## Neurospora crassa NCU06974 (Histidinol-phosphatase)

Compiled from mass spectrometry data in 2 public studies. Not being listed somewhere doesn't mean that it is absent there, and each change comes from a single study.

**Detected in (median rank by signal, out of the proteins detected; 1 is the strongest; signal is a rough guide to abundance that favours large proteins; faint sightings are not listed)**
- conidia [rank 1100 of 3600 (1 study)]
- mycelium [rank 1300 of 3600 (1 study)]
- cultured cells [rank 1900 of 3600 (1 study)]